Title: Osbpl5 Oxysterol-binding protein-related protein 5, Mus musculus

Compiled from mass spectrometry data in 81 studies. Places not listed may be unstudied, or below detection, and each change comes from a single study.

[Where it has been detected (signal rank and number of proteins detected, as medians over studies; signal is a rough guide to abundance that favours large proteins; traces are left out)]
T cells [#1900 of 7400 (1 study)]
mast cells [#2200 of 6600 (1 study)]
podocytes [#2400 of 7400 (1 study)]
glomeruli [#3000 of 9700 (1 study)]
muscle stem cells [#2400 of 5900 (2 studies, 1000 to 3800)]
fibroblasts [#2900 of 7900 (1 study)]
pancreatic islets [#3100 of 8500 (2 studies, 660 to 5400)]
hematopoietic progenitor cells [#2700 of 6600 (1 study)]
blood basophils [#2000 of 3700 (1 study)]
cytotoxic T cells [#3000 of 6600 (5 studies, 2600 to 4000)]
activated B cells [#3400 of 7800 (2 studies, 2500 to 4300)]
spleen B cells [#2900 of 5900 (2 studies, 2700 to 3200)]
Hoxb8 progenitor cells [#2700 of 4800 (1 study)]
MIN6 cells [#3600 of 8300 (1 study)]
tenocytes [#3100 of 6200 (1 study)]
pericytes [#2900 of 5000 (1 study)]
T-cell blasts [#2700 of 4100 (1 study)]
natural killer cells [#3000 of 4600 (1 study)]
lung [#3900 of 7900 (7 studies, 2600 to 4900)]
CD8+ T cells [#3700 of 6700 (6 studies, 2900 to 4700)]
γδT17 cells [#3500 of 6100 (1 study)]
B cells [#3600 of 6000 (1 study)]
hippocampal neurons [#4000 of 7300 (2 studies, 3900 to 4100)]
lung fibroblasts [#4000 of 7100 (1 study)]
Th2 cells [#4000 of 7100 (1 study)]
thoracic aorta [#4400 of 7900 (1 study)]
primary myoblasts [#3900 of 6000 (1 study)]
cardiac outflow tract [#4000 of 6200 (1 study)]
embryonic fibroblasts [#4200 of 6700 (7 studies, 1800 to 5100)]
testis [#4800 of 8600 (1 study)]
spleen [#4700 of 8300 (3 studies, 4300 to 5700)]
kidney tubules [#4000 of 6100 (2 studies, 3800 to 4300)]
stomach [#4700 of 8000 (2 studies, 3800 to 5500)]
CD4+ T cells [#4500 of 7100 (2 studies, 4300 to 4700)]
colon epithelial cells [#4800 of 7700 (1 study)]
retina [#5000 of 7300 (1 study)]
C2C12 cells [#5000 of 7200 (1 study)]
primary neurons [#5700 of 9200 (1 study)]
ovary [#5300 of 7900 (1 study)]
kidney glomerulus [#5700 of 8800 (1 study)]
colon [#6000 of 9400 (2 studies, 5800 to 6100)]
cortical neurons [#5700 of 8600 (1 study)]
kidney [#7300 of 11000 (1 study)]

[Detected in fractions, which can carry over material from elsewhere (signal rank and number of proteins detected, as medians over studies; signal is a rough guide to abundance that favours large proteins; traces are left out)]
T-cell blasts, exosomes [#260 of 3500 (1 study)]
T-cell blasts, T-cell immunological synaptosomes [#650 of 3300 (1 study)]
bone marrow, cytoplasm [#1600 of 8000 (1 study)]
bone marrow, membranes [#2400 of 8500 (1 study)]

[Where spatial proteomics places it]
endoplasmic reticulum and golgi apparatus [E14TG2a cells]

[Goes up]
primary B cells from mouse lymph nodes, activated in culture | rapamycin vs no rapamycin, both with anti-IgM + anti-CD40 + IL-4 | 2.8x (n=3)
splenic CD23+ B cells from mice, purified and stimulated in vitro | TLR9 ligand added vs none, in wild-type B cells stimulated with anti-IgM and anti-CD40 | 2.7x (n=4)
splenic CD23+ B cells from mice, purified and stimulated in vitro | TLR9 ligand added vs none, in Rock1 knockout B cells stimulated with anti-IgM and anti-CD40 | 2.8x (n=4)
mouse EPP2 pancreatic cancer cells with doxycycline-induced Cas9 | 50 nM rapamycin (40 h) vs DMSO in Ctu1 knockout cells | 1.6x (n=5)
mouse Hepa1-6 hepatoma cells | 6-AN/Cys@ZIF-8 (24 h) vs untreated | 1.6x (n=4)
liver of mice | high-fat diet vs normal chow diet | 1.6x (n=8)
pancreas of mice | cerulein-induced acute pancreatitis vs sham | 1.5x (n=6)
back skin of adult mice | zileuton vs vehicle gel, both with imiquimod | 1.5x (n=6)
spleen of C57BL/6J mice | 4 weeks vs 1 week of age | 2.1x (n=10)
splenic B cells from adult C57BL/6J mice | fluvastatin pre-treatment vs none, both LPS + IL-4 in normal medium | 1.5x (n=4)

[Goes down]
primary B cells from mouse lymph nodes, activated in culture | LPS + IL-4 stimulation vs naive | 4.2x (n=3)
primary B cells from mouse lymph nodes | activated vs naive | 3.2x (n=3)
CD19+ B cells sorted from lymph nodes of adult C57BL/6 mice | LPS and IL-4 (24 h) vs naive | 1.6x (n=3)
B cells purified from lymph nodes of adult C57BL/6 mice | anti-CD40 + IL-4 (40 h) vs naive | 2.2x (n=3)
B cells purified from lymph nodes of adult C57BL/6 mice | anti-IgM (40 h) vs naive | 3.9x (n=3)
B cells purified from lymph nodes of adult C57BL/6 mice | anti-IgM + anti-CD40 (40 h) vs naive | 4.6x (n=3)
B cells purified from lymph nodes of adult C57BL/6 mice | anti-IgM + anti-CD40 + IL-4 (40 h) vs naive | 5.8x (n=3)
B cells purified from lymph nodes of adult C57BL/6 mice | anti-IgM + IL-4 (40 h) vs naive | 5.1x (n=3)
brain of C57BL/6J mice | 4 weeks vs 1 week of age | 1.7x (n=9)
primary CD4+ T cells from mice transduced with a Foxk1 vector vs primary CD4+ T cells from mice transduced with an empty vector | FOXK1 overexpression vs empty vector, non-stimulated | 1.7x (n=4)
primary CD4+ T cells from mice transduced with an empty vector | CD3/CD28 activation for 24 h vs non-stimulated, empty vector | 1.6x (n=4)
primary CD4+ T cells from mice transduced with an empty vector | CD3/CD28 activation for 48 h vs non-stimulated, empty vector | 1.6x (n=4)
CD8+ T cells from wild-type mice | CD3/CD28 stimulation for 48 h vs not stimulated, Foxk1 knockout | 3.2x (n=4)
EpCAM+ colonic epithelial cells sorted from distal colon of C57BL/6 mice | wild-type C. rodentium-attached cells (6 dpi) vs uninfected | 1.5x (n=3)
EpCAM+ colonic epithelial cells sorted from distal colon of C57BL/6 mice | CRM12 C. rodentium-attached cells (6 dpi) vs uninfected | 1.3x (n=3)
mouse embryonic fibroblasts and early iPSC colonies during reprogramming with Yamanaka factors | day 3 vs day 0 of reprogramming, wild-type | 2.8x (n=3)
mouse embryonic fibroblasts and early iPSC colonies during reprogramming with Yamanaka factors | day 3 vs day 0 of reprogramming, CYLD-deficient | 2x (n=3)
neutrophils differentiated from mouse Hoxb8 cells for 4 days vs mouse Hoxb8 cell-derived progenitors, before differentiation | day 4 neutrophils vs day 0 progenitors, control cells | quantified only in d0 control (n=3)
intestinal epithelial cells isolated from the colon of mice | wild-type Citrobacter rodentium infection vs uninfected | 1.4x (n=2)
cultured primary mouse mast cells | IgE, IL-4 and IL-33 vs untreated | 1.6x (n=4)
isolated pancreatic islets of 14-week-old male chow-fed C57BL/6N mice, cultured 24-48 h | homozygous Pdx1 P33T mutation vs wild type | quantified only in wild type (n=6)

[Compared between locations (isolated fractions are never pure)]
Mus musculus nuclear extract | lung vs liver, ZT7 | 1.6x higher (n=3)
Mus musculus T-cell blasts | TIS vs parental cell lysate | 33x higher (n=3)
Mus musculus T-cell blasts | exosomes vs parental cell lysate | 67x higher (n=3)

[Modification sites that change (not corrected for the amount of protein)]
S67 phosphorylation (Q9ER64): mouse 3T3-L1 adipocytes differentiated in culture | insulin (100 nM, 10 min) vs no insulin, in control cells | 6.8x higher (n=6)
S67 phosphorylation (Q9ER64): mouse 3T3-L1 adipocytes differentiated in culture | insulin (100 nM, 10 min) vs no insulin, in MPQ-treated cells | 6.1x higher (n=4)
S67 phosphorylation (Q9ER64): mouse 3T3-L1 adipocytes differentiated in culture | chronic insulin vs untreated, both insulin-stimulated | 4.6x lower (n=4)
S67 phosphorylation (Q9ER64): mouse 3T3-L1 adipocytes differentiated in culture | TNF vs untreated, both insulin-stimulated | 3.5x lower (n=4)
S67 phosphorylation (Q9ER64): mouse 3T3-L1 adipocytes differentiated in culture | antimycin A vs untreated, both insulin-stimulated | 2.8x lower (n=4)
S749 phosphorylation (Q9ER64): mouse 3T3-L1 adipocytes differentiated in culture | dexamethasone vs untreated, both unstimulated | 2.2x lower (n=4)
T64 phosphorylation (Q9ER64): mouse 3T3-L1 adipocytes differentiated in culture | insulin (100 nM, 10 min) vs no insulin, in control cells | 7.9x higher (n=6)
T64 phosphorylation (Q9ER64): mouse 3T3-L1 adipocytes differentiated in culture | insulin (100 nM, 10 min) vs no insulin, in MPQ-treated cells | 7.7x higher (n=4)
T64 phosphorylation (Q9ER64): mouse 3T3-L1 adipocytes differentiated in culture | chronic insulin vs untreated, both insulin-stimulated | 4.7x lower (n=4)
T64 phosphorylation (Q9ER64): mouse 3T3-L1 adipocytes differentiated in culture | antimycin A vs untreated, both insulin-stimulated | 4x lower (n=4)
T64 phosphorylation (Q9ER64): cortex of 4-6 week-old mice | TrkC D240A;D242A knock-in vs wild type | 1.4x higher (n=4)